Rattus norvegicus Jph3 Junctophilin

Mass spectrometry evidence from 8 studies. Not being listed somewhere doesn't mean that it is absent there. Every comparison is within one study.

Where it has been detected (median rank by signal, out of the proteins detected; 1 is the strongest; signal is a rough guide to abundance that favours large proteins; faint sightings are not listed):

- spinal cord [rank 1600 of 7100 (1 study)]
- medial prefrontal cortex [rank 2600 of 4500 (1 study)]
- frontal cortex [rank 3200 of 5800 (2 studies, 3200 to 3300)]
- hippocampus [rank 3600 of 6800 (4 studies, 1900 to 4200)]

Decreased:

- hippocampus of 8.5-month-old male rats; NHE6 knockout vs wild type: 1.4-fold (n=7)
- spinal cord of adult Sprague-Dawley rats; cryoapplication spinal cord injury site vs intact (15 h): 1.9-fold (n=2)